Danio rerio psmb1, Proteasome subunit beta type-1

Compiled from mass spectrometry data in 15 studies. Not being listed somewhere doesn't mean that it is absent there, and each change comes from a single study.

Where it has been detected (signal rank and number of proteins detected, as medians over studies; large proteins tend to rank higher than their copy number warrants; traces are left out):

• PAC2 cells  #340 of 6400 (1 study)
• embryo  #430 of 5700 (2 studies, 380 to 470)
• liver  #470 of 5200 (1 study)
• testis  #270 of 1100 (1 study)
• sperm  #570 of 4700 (1 study)
• endothelial cells  #380 of 2000 (1 study)
• brain  #280 of 800 (1 study)
• larval trunk  #750 of 5700 (1 study)
• ventricle  #710 of 5000 (1 study)
• atrium  #760 of 5300 (1 study)
• eye  #570 of 2700 (1 study)
• larva  #800 of 3700 (2 studies, 740 to 860)
• heart atrium  #480 of 830 (1 study)

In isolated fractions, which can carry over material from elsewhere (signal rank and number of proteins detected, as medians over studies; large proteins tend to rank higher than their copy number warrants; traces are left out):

• lens, cortex  #390 of 1600 (1 study)